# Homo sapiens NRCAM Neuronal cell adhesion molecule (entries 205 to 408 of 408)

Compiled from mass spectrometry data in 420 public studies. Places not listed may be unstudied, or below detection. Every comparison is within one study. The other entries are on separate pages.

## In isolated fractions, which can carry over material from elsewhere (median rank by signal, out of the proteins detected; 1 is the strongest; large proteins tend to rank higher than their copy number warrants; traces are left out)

- cerebrospinal fluid, depleted of abundant proteins  no. 36 of 730 (4 studies, 17 to 49)
- angular gyrus, Sarkosyl-soluble fraction  no. 85 of 4000 (1 study)
- lens, urea-insoluble fraction  no. 29 of 400 (1 study)
- angular gyrus, sarkosyl-insoluble fraction  no. 140 of 7500 (1 study)
- cerebrospinal fluid, extracellular vesicles  no. 46 of 680 (2 studies, 12 to 79)
- pancreatic stellate cells, cell surface  no. 100 of 1800 (1 study)
- A549 cells, culture medium  no. 130 of 2900 (2 studies, 47 to 220)
- white matter, extracellular vesicles  no. 150 of 3500 (1 study)
- SH-SY5Y cells, mitochondria  no. 140 of 3000 (1 study)
- NCI-H2081 cells, culture medium  no. 110 of 1400 (1 study)
- ARH-77 cells, cell surface  no. 140 of 2500 (1 study)
- cerebrospinal fluid, bead-enriched fraction  no. 89 of 880 (1 study)
- Brodmann area 39 cortex, sarkosyl-insoluble fraction  no. 110 of 1200 (1 study)
- HBEC34-KT cells, culture medium  no. 120 of 1400 (1 study)
- hippocampus, RIPA buffer extract  no. 210 of 4200 (1 study)
- T128 cells, cell surface  no. 180 of 2800 (1 study)
- cerebral cortex, synaptoneurosomes  no. 260 of 5400 (1 study)
- hippocampus, lysis buffer extract  no. 260 of 4300 (1 study)
- frontal cortex, aggregate-depleted supernatant  no. 170 of 1500 (1 study)
- EBV B lymphoblastoid cells, cell surface  no. 240 of 2700 (1 study)
- aqueous humor, depleted of abundant proteins  no. 130 of 530 (1 study)
- brain, total lysate  no. 190 of 1100 (1 study)
- Caco-2 cells, culture medium  no. 270 of 2200 (1 study)
- HUVEC, culture medium  no. 330 of 3100 (1 study)
- middle frontal gyrus, membranes  no. 250 of 1700 (1 study)
- iPSC-derived astrocytes, culture medium  no. 340 of 3100 (1 study)
- HEK293 cells, culture medium  no. 220 of 1300 (1 study)
- prefrontal cortex, large extracellular vesicles  no. 200 of 1100 (1 study)
- glioblastoma cells, culture medium  no. 300 of 2300 (1 study)
- A549 cells, early endosomes (Homo sapiens with Influenza A virus)  no. 650 of 7400 (1 study)
- retina, RIPA buffer extract  no. 550 of 4600 (1 study)
- brain, sarkosyl-insoluble fraction  no. 420 of 2500 (1 study)
- HPDE cells, culture medium  no. 380 of 2000 (1 study)
- retina, lysis buffer extract  no. 600 of 4400 (1 study)
- RPMI 8226 cells, cell surface  no. 480 of 2900 (2 studies, 400 to 580)
- frontal cortex, high-speed pellet  no. 310 of 1100 (1 study)
- fibroblasts, culture medium  no. 440 of 1700 (1 study)
- cerebral organoids, extracellular vesicles  no. 380 of 1300 (1 study)
- iPSC-derived astrocytes, extracellular vesicles (Homo sapiens with JC polyomavirus)  no. 640 of 3600 (1 study)
- iPSC-derived astrocytes, extracellular vesicles  no. 650 of 3600 (1 study)
- spinal cord, synaptoneurosomes  no. 810 of 5500 (1 study)
- cancer-associated fibroblasts, culture medium  no. 700 of 4100 (1 study)
- lung cancer cell lines, culture medium  no. 710 of 4100 (1 study)
- pancreatic cancer cell lines, culture medium  no. 740 of 4100 (1 study)
- colorectal cancer cell lines, culture medium  no. 760 of 4100 (1 study)
- A549 cells, late endosomes (Homo sapiens with Influenza A virus)  no. 1100 of 7200 (1 study)
- SK-N-BE(2)-C cells, plasma membrane  no. 1300 of 4900 (1 study)

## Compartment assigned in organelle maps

- nucleus (UniProt gives cell membrane and cell projection)  NCI-H1975 cells, NCI-H2009 cells
- plasma membrane  HEK293 cells, A549 cells
- mitochondrion (UniProt gives cell membrane and cell projection)  NCI-H727 cells

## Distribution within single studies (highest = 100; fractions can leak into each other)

- endometrium cancer cell lines 100, liver cancer cell lines 76, soft tissue cancer cell lines 71, thyroid cancer cells 34, down to pleura cancer cell lines 8
- MCF7 cells 100, HCC70 cells 16, HCC1187 cells 12, HCC1937 cells 9, down to HCC1954 cells 8
- MCF7 cells 100, CAL-51 cells 19, HCC1419 cells 18, HCC1143 cells 10, down to T47D cells 8
- HCC1599 cells 100, HCC1937 cells 16, HCC2157 cells 15, SUM185PE cells 15, down to MDA-MB-453 cells 12
- EBV B lymphoblastoid cells cell surface 100, SEM cells cell surface 14, KOPN-8 cells cell surface 1, BEL-1 cells cell surface 1
- CCRF-SB cells 100, COG-LL-356h cells 72, ALL-PO cells 33, BE-13 cells 33, down to TALL-104 cells 17
- COR-L24 cells 100, TT cells 79, KYSE-270 cells 1
- HUVEC 100, induced pluripotent stem cells 9, iPSC-derived endothelial cells 7
- HuH-1 cells 100, Huh7 cells 22, HuH-6 cells 6, Hep3B cells 3, down to PLC/PRF/5 cells 1
- HuH-1 cells 100, Huh7 cells 22, Huh-6 cells 6, Hep3B cells 3, down to PLC/PRF/5 cells 1
- astrocytes membranes 100

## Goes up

- NS1 G184R vs NS1 G184 virus (S103/I106 background) [human A549 cells]: 3x (n=6)
- NS1 G184R vs NS1 G184 virus (F103/M106 background) [human A549 cells]: 4.7x (n=6)
- dexamethasone (1 µM, 48 h) vs untreated [human A549 lung adenocarcinoma cells]: 3.9x (n=4)
- doxycycline-induced EWSR1-FLI1 knockdown vs untreated [human A673 Ewing sarcoma cells with doxycycline-inducible EWSR1-FLI1 shRNA]: 1.7x (n=3)
- myelomeningocele vs healthy fetuses [amniotic fluid supernatant from human fetal pregnancies]: 4.8x (n=18)
- paraquat (100 µM, 24 h) vs untreated [primary human brain microvascular endothelial cells]: 2.6x (n=3)
- day 25 vs day 0 of differentiation [human cerebral organoids derived from stem cells]: 1.3x (n=4)
- day 43 vs day 0 of differentiation [human cerebral organoids derived from stem cells]: 2.2x (n=4)
- day 70 vs day 0 of differentiation [human cerebral organoids derived from stem cells]: 2.9x (n=4)
- day 120 vs day 0 of differentiation [human cerebral organoids derived from stem cells]: 2.6x (n=4)
- doxycycline-induced EWSR1-FLI1 knockdown vs untreated [human CHLA-10 Ewing sarcoma cells with doxycycline-inducible EWSR1-FLI1 shRNA]: 2.1x (n=3)
- L37AY40A mutant anastellin (30 µM, 24 h) vs untreated [conditioned basal media from primary human coronary artery smooth muscle cells]: 2.2x (n=3)
- neurons vs neural progenitor cells [cortical neurons differentiated from human induced pluripotent stem cells vs neural progenitor cells differentiated from human induced pluripotent stem cells]: quantified only in Neurons (n=6)
- cortical organoids (IDMA medium) vs undifferentiated iPSCs [10-week cortical organoids differentiated from human induced pluripotent stem cells vs human induced pluripotent stem cells (UCLiOO017-A-1 line)]: quantified only in IDMA organoid (n=3)
- cortical organoids (BrainPhys medium) vs undifferentiated iPSCs [10-week cortical organoids differentiated from human induced pluripotent stem cells vs human induced pluripotent stem cells (UCLiOO017-A-1 line)]: quantified only in BrainPhys organoid (n=3)
- 14 days of differentiation (PBS) vs undifferentiated [human neural stem cells differentiated in culture for 14 days vs human neural stem cells in culture]: 2.9x (n=3)
- rosiglitazone vs solvent control [adipocytes differentiated in culture from stromal vascular fraction cells of human subcutaneous adipose tissue]: 3.9x (n=7)
- embryoid body differentiation vs undifferentiated stem cells [embryoid bodies differentiated from human H9 embryonic stem cells vs human H9 embryonic stem cells]: 1.7x (n=3)
- YRDC knockdown vs control knockdown, both in high threonine medium [human GSC456 glioblastoma stem cells]: 1.3x (n=4)
- E326K GCase overexpression vs empty vector [human Flp-In T-REx HEK293 cells inducibly expressing V5-FLAG-tagged GCase or empty vector]: 1.6x (n=2)
- AOX expression in COX6B1 knockout vs COX6B1 knockout [human HEK293 cells]: 1.5x (n=3)
- HNF4A DNA-binding domain deletion vs wild type, at day 16 [immature hepatocytes (day 16 of differentiation) derived from human embryonic stem cells]: quantified only in Day 16 DBD mutant (n=4)
- RSL3 vs vehicle (DMSO) [human HT-1080 fibrosarcoma cells]: 2.2x (n=3)
- Ngn2-induced neurons (18 days) vs hiPSCs [human hiPSC-derived Ngn2-induced neurons vs human hiPSCs]: 51x (n=2)
- day 1 vs day 0 of neuronal differentiation [H9 human embryonic stem cells differentiating into induced neurons by NGN2 induction]: 1.4x (n=2)
- day 2 vs day 0 of neuronal differentiation [H9 human embryonic stem cells differentiating into induced neurons by NGN2 induction]: 2.9x (n=2)
- day 4 vs day 0 of neuronal differentiation [H9 human embryonic stem cells differentiating into induced neurons by NGN2 induction]: 2.8x (n=2)
- day 6 vs day 0 of neuronal differentiation [H9 human embryonic stem cells differentiating into induced neurons by NGN2 induction]: 3.1x (n=2); this study has 3 more such comparisons
- 9 days of differentiation vs undifferentiated iPSCs [human iPSC-derived NGN2-induced glial-free excitatory neurons (igNeurons) differentiated from iPSCs]: 4100x (n=3)
- day 40 neurons vs undifferentiated iPSCs [human iPSC-derived NGN2-induced glial-free excitatory neurons (igNeurons) differentiated from iPSCs]: 6300x (n=3)
- day 7 of neuronal induction vs undifferentiated iPSCs [human iPSC-derived cells carrying doxycycline-inducible NGN2, cultured feeder-free]: quantified only in Day 7 neurons (n=3)
- day 14 of neuronal induction vs undifferentiated iPSCs [human iPSC-derived cells carrying doxycycline-inducible NGN2, cultured feeder-free]: quantified only in Day 14 neurons (n=3)
- day 17 of differentiation vs day 0 [human induced pluripotent stem cells differentiated into keratinocytes in culture]: 3.3x (n=5)
- day 3 of neuronal differentiation vs undifferentiated iPSCs [human KOLF2.1J iPSCs differentiated into neurons in culture]: 4.5x (n=5)
- day 7 of neuronal differentiation vs undifferentiated iPSCs [human KOLF2.1J iPSCs differentiated into neurons in culture]: 30x (n=5)
- day 10 of neuronal differentiation vs undifferentiated iPSCs [human KOLF2.1J iPSCs differentiated into neurons in culture]: 50x (n=5)
- day 14 of neuronal differentiation vs undifferentiated iPSCs [human KOLF2.1J iPSCs differentiated into neurons in culture]: 63x (n=5); this study has 2 more such comparisons
- day 5 vs day 0 of doxycycline-induced NGN3 differentiation [human NGN3-inducible iPSC-derived neurons (NGN3m line) differentiated in culture]: quantified only in Day 5 (n=3)
- day 5 vs day 3 of doxycycline-induced NGN3 differentiation [human NGN3-inducible iPSC-derived neurons (NGN3m line) differentiated in culture]: quantified only in Day 5 (n=3)
- day 9 of differentiation vs day 0 iPSCs [human Ff-I01 iPSCs differentiated into hepatocyte-like cells in 2D culture]: 2.6x (n=3)
- day 11 of differentiation vs day 0 iPSCs [human Ff-I01 iPSCs differentiated into hepatocyte-like cells in 2D culture]: 1.7x (n=3)
- day 13 of differentiation vs day 0 iPSCs [human Ff-I01 iPSCs differentiated into hepatocyte-like cells in 2D culture]: 1.9x (n=3)
- day 17 of differentiation vs day 0 iPSCs [human Ff-I01 iPSCs differentiated into hepatocyte-like cells in 2D culture]: 2.1x (n=2)
- squamous cell carcinoma vs adenocarcinoma [early-stage non-small cell lung cancer tumours]: 1.4x (n=32)
- large cell neuroendocrine carcinoma vs adenocarcinoma [early-stage non-small cell lung cancer tumours]: 3.1x (n=10)
- long-term estrogen-deprived (LTED) cells in their own estrogen-free medium vs parental cells in normal medium [human MCF7 breast cancer cells]: 1.9x (n=3)
- long-term estrogen deprivation vs parental regular medium [human MCF7 breast cancer cells]: 2x (n=3)
- TR-57 (150 nM, 48 h) vs DMSO vehicle [human MDA-MB-231 triple-negative breast cancer cells]: 1.6x (n=11)
- EZH2 inhibitor vs DMSO [human OCI-Ly18 diffuse large B cell lymphoma cells]: quantified only in EZH2 inhibitor (n=4)
- DOT1L inhibitor plus EZH2 inhibitor vs DMSO [human OCI-Ly18 diffuse large B cell lymphoma cells]: 3.9x (n=4)
- DOT1L inhibitor plus EZH2 inhibitor vs DMSO [human OCI-Ly8 diffuse large B cell lymphoma cells]: quantified only in Combination (n=4)
- day 8 vs day 0 of neuronal induction, 2D culture [human ReNcell neural stem cells differentiated into neurons]: 2.3x (n=2)
- day 18 vs day 0 of neuronal induction, 2D culture [human ReNcell neural stem cells differentiated into neurons]: 2.6x (n=2)
- day 8 vs day 0 of neuronal induction, 3D culture [human ReNcell neural stem cells differentiated into neurons]: 1.5x (n=2)
- 4 days vs 0 min of differentiation [human pluripotent stem cells differentiating into cerebral organoids]: 2x (n=4)
- day 60 vs day 40 [intact dorsal forebrain-enriched telencephalic organoids grown from human H9 embryonic stem cells]: 1.5x (n=3)

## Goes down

- actinomycin D + nutlin-3a vs untreated [human A549 lung carcinoma cells (lysate)]: 2.4x (n=3)
- PR8 wild-type influenza A virus infection vs mock [human A549 cells]: 42x (n=6)
- PR8 virus with NS1 F103/M106 infection vs mock [human A549 cells]: 74x (n=6)
- A. baumannii outer membrane vesicles (100 μg/ml, 3 h) vs PBS [human A549 lung epithelial cells]: 1.7x (n=5)
- influenza A virus infection (18 h) vs mock [human A549 cells]: 3.6x (n=3)
- tubercidin vs DMSO, SARS-CoV infected [human A549-ACE2 cells]: 1.9x (n=4)
- tubercidin vs DMSO, SARS-CoV-2 infected [human A549-ACE2 cells]: 1.8x (n=4)
- SARS-CoV-2 infection (24 h) vs uninfected [human A549-ACE2 cells]: 2.1x (n=2)
- adrenocortical tumour vs normal adrenal tissue [adrenal gland tissue from children]: 2.7x (n=32)
- osteogenic induction for 14 days vs growth medium (day 0), mock control cells [human ASC/TERT1 adipose-derived mesenchymal stem cells carrying an empty vector]: 8.2x (n=3)
- osteogenic induction for 14 days vs growth medium (day 0), control shRNA cells [human ASC/TERT1 adipose-derived mesenchymal stem cells carrying a control shRNA vector]: 4.3x (n=3)
- TNFa-mix vs untreated [human Caco-2 cells]: 2x (n=6)
- 1% blood spike-in vs no blood [cerebrospinal fluid from human donors]: 2.2x (n=4)
- subarachnoid hemorrhage vs control [cerebrospinal fluid from human patients]: 1.9x (n=4)
- differentiated cells vs stem cells [differentiated epithelial cells of human colon organoids grown in vitro vs stem cells of human colon organoids grown in vitro]: 2.4x (n=3)
- 3D bioreactor vs 2D plate culture, supermeres [conditioned medium of human DiFi colorectal cancer cells]: quantified only in Supermere 2D (n=3)
- neoplastic parenchyma vs histologically healthy acinar parenchyma [microdissected parenchymal regions of pancreas from pancreatic ductal adenocarcinoma patients]: 7x (n=9)
- invasive carcinoma vs FOXJ1-negative epithelium [laser-microdissected epithelial cells from human fallopian tube lesions and high-grade serous carcinoma]: 2.7x (n=6)
- SMARCA4 knockdown vs control [human HDMB03 Group 3 medulloblastoma cells]: 1.7x (n=4)
- AAV5 triple transfection (72 h) vs mock transfection [human FreeStyle 293-F (HEK293) suspension cells]: 7.8x (n=3)
- KRAS G12D vs wild-type KRAS expression [human HEK293 Flp-In T-REx cells with tetracycline-induced KRAS-APEX2 fusion]: 1.7x (n=3)
- KRAS G13D vs wild-type KRAS expression [human HEK293 Flp-In T-REx cells with tetracycline-induced KRAS-APEX2 fusion]: 2.1x (n=3)
- COX6B1 knockout vs wild type [human HEK293 cells]: 1.9x (n=3)
- ATP5F1B knockout vs wild type [human HEK293 cells]: 2.2x (n=3)
- SDHA knockout vs control [human HEK293 cells]: 1.6x (n=3)
- hypoxia (1% O2, 1 week) vs normoxia (21% O2) [human HEK293 wild-type cells]: 3.2x (n=3)
- MLN4924 (2 µM, 24 h) vs DMSO [human HEK293T cells]: 2.1x (n=3)
- chronic heat stress 39 °C for 4 days vs 37 °C, Hsp90α knockout [human HEK293T cells]: 1.5x (n=3)
- MG132 vs DMSO in complete medium [human HEK293T cells]: 3.2x (n=4)
- MLN4924 vs DMSO in complete medium [human HEK293T cells]: 2.1x (n=4)
- MG132 vs DMSO in cysteine-free medium [human HEK293T cells]: 2.3x (n=4)
- MLN4924 vs DMSO in cysteine-free medium [human HEK293T cells]: 2.1x (n=4)
- HCMV lacking UL148 and UL148D vs wild-type HCMV [cell surface of human HF-TERT fibroblasts infected with HCMV for 72 h]: 2.2x (n=2)
- MERS-CoV infection (24 h) vs mock [human Huh7 hepatoma cells]: 3.2x (n=3)
- 5 uM alpha-amanitin (24 h) vs DMSO control [secretome (conditioned medium) of human Huh-7 cells]: 1.4x (n=2)
- Zika virus infection vs mock, in empty-vector control cells [human Huh7.5 hepatoma cells transduced with lentivirus]: 1.9x (n=4)
- dengue virus 2 infection vs mock, in empty-vector control cells [human Huh7.5 hepatoma cells transduced with lentivirus]: 1.8x (n=5)
- TNFα and IL-1β stimulation (14 days) vs unstimulated [small extracellular vesicles from the supernatant of human iPSC-derived astrocytes]: 2.4x (n=5)
- passage 0 vs day 17 of differentiation [human induced pluripotent stem cells differentiated into keratinocytes in culture]: quantified only in Day 17 (n=5)
- H1N1 (MOI 5, 48 h) vs mock infection [human iPSC-derived (KOLF2.1J) neurons differentiated for 21 days]: 1.5x (n=3)
- H1N1 (MOI 5, 5 days) vs mock infection [human iPSC-derived (KOLF2.1J) neurons differentiated for 21 days]: 1.6x (n=3)
- HSV-1 (MOI 0.1, 5 days) vs mock infection [human iPSC-derived (KOLF2.1J) neurons differentiated for 21 days]: 3.2x (n=3)
- HSV-1 (MOI 1, 5 days) vs mock infection [human iPSC-derived (KOLF2.1J) neurons differentiated for 21 days]: 3.8x (n=3)
- co-culture with MDA-MB-231 cells (24 h, Transwell) vs culture alone [human MCF7 breast cancer cells]: 1.4x (n=3)
- ruxolitinib vs untreated, both in hypoxia (1% O2) [mitochondria isolated from human MCF-7 cells]: 1.6x
- tamoxifen-resistant (TAMR) cells with 4-hydroxytamoxifen vs parental cells in normal medium [human MCF7 breast cancer cells]: quantified only in parental (n=3)
- HPV8-E7 wild type vs empty vector [culture supernatant of human N/TERT keratinocytes grown on fibronectin]: 2x (n=6)
- pancreatic ductal adenocarcinoma vs normal [formalin-fixed paraffin-embedded pancreas tissue from people]: quantified only in normal (n=9)
- crenolanib vs PDGFB [conditioned medium of human pancreatic stellate cells]: 1.9x (n=3)
- 10 µM TBBPA vs DMSO (4 days) [in vitro differentiated human SGBS adipocytes]: 1.6x (n=4)
- 10 µM TBBPA vs DMSO (8 days) [in vitro differentiated human SGBS adipocytes]: 5.3x (n=4)
- 10 µM TCBPA vs DMSO (8 days) [in vitro differentiated human SGBS adipocytes]: 2.7x (n=4)
- sacsin knockout vs wild type [cell surface proteins of human SH-SY5Y cells]: 2.8x (n=3)
- differentiated vs undifferentiated, wild type [human SH-SY5Y neuroblastoma cells]: 3.4x (n=3)
- heterozygous USP7 knockout vs wild type, undifferentiated [human SH-SY5Y neuroblastoma cells]: 1.6x (n=3)
- retinoic acid in 10% FBS for 6 days vs undifferentiated [human SH-SY5Y neuroblastoma cells]: 1.9x (n=3)
- retinoic acid then retinoic acid plus TPA in 10% FBS for 6 days vs undifferentiated [human SH-SY5Y neuroblastoma cells]: 1.8x (n=3)
- retinoic acid in 3% FBS for 6 days vs undifferentiated [human SH-SY5Y neuroblastoma cells]: 2.8x (n=3)
- retinoic acid then retinoic acid plus TPA in 3% FBS for 6 days vs undifferentiated [human SH-SY5Y neuroblastoma cells]: 2x (n=3)
- VZV infection (48 h) vs uninfected [human SK-N-BE2 neuroblastoma cells]: 2.1x (n=12)
- hypoxia vs normoxia, both at pH 6.4 [human SW1222 colorectal cancer cells]: 1.7x (n=3)
- acidic pH 6.4 vs pH 7.4, both in hypoxia [human SW1222 colorectal cancer cells]: 1.7x (n=3)
- proliferative diabetic retinopathy vs idiopathic epiretinal membrane [vitreous humor of patients undergoing vitrectomy, depleted of abundant proteins]: 2.3x (n=4)

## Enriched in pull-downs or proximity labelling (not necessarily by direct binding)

- HA-calnexin pull-down vs HA tag alone, mock-infected [anti-HA pull-downs from human A549 cells constitutively expressing HA-tagged proteins]: quantified only in CNX mock (n=4)
- furan-biotin BF with NBS oxidation vs DMSO only [avidin pull-downs from cultured human epithelial cells surface-labelled on ice]: quantified only in BF + NBS (n=3)
- furan-biotin BF6 with NBS oxidation vs DMSO only [avidin pull-downs from cultured human epithelial cells surface-labelled on ice]: quantified only in BF6 + NBS (n=3)
- biotinylated glycoproteins vs non-biotinylated background, parental cells [cell surface of human 293T cells]: 210x (n=4)
- biotinylated glycoproteins vs non-biotinylated background, TECPR2 mutant cells [cell surface of human 293T cells]: 210x (n=4)
- TLR7 probe vs IgG control [streptavidin pull-downs of cell-surface proximity-labelled human MEL562 melanoma cells]: quantified only in TLR7 probe (n=3)

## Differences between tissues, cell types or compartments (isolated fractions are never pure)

- late vs early endosomes, infected without amphotericin B [Homo sapiens A549 cells]: 1.7x lower (n=3)
- density fraction 4 (endo-lysosomal-enriched EVs) vs fraction 1 (plasma membrane-enriched EVs) [extracellular vesicles isolated by density gradient from postmortem brain tissue of individuals with Alzheimer's disease]: 1.8x lower (n=8)
- density fraction 8 vs fraction 1 [extracellular vesicles isolated by density gradient from postmortem brain tissue of individuals with Alzheimer's disease]: 2.6x lower (n=5)
- isolated cerebral vessels vs bulk cortical tissue [cortical brain tissue of healthy adult humans]: 21x lower (n=4)
- extracellular vesicles vs input CSF [Homo sapiens cerebrospinal fluid]: 2.2x lower (n=2, technical repeats)
- cerebrospinal fluid vs blood plasma, medulloblastoma patients [Homo sapiens extracellular vesicles]: 8.9x higher (n=3)
- cortical plate vs ventricular zone [microdissected layers of human developing neocortex]: 6.6x higher (n=4, technical repeats)
- cultured fibroblasts vs cultured keratinocytes [Homo sapiens]: quantified only in keratinocytes (n=5)
- supermeres vs extracellular vesicle pellet, 2D culture [conditioned medium of human DiFi colorectal cancer cells]: quantified only in Supermere 2D (n=3)
- immortalized HCMEC/D3 cells vs primary HBMVEC [Homo sapiens]: 7.7x lower (n=3)
- HUVECs vs iPSCs [Homo sapiens]: 11x higher (n=3)
- neurites vs somata, wild-type ZNF804A [Homo sapiens iPSC-derived cortical neurons]: 1.9x higher (n=5)
- ductal organoids vs exocrine tissue [Homo sapiens]: quantified only in Exocrine tissue (n=2)

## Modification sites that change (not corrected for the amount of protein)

- S1226 phosphorylation (Q92823): lapatinib (24 h) vs DMSO [human OE19 oesophageal adenocarcinoma cells]: 2.1x higher (n=3)
- S1226 phosphorylation (Q92823): 2 µM rosiglitazone vs solvent control [differentiated human SGBS adipocytes at day 12]: 4x higher (n=4)
- S1226 phosphorylation (Q92823): 1 day vs 0 min of differentiation [human pluripotent stem cells differentiating into cerebral organoids]: 1.6x higher (n=4)
- S1226 phosphorylation (Q92823): 4 days vs 0 min of differentiation [human pluripotent stem cells differentiating into cerebral organoids]: 2.6x higher (n=4)
- S1226 phosphorylation (Q92823): 8 days vs 0 min of differentiation [human pluripotent stem cells differentiating into cerebral organoids]: 1.6x higher (n=4)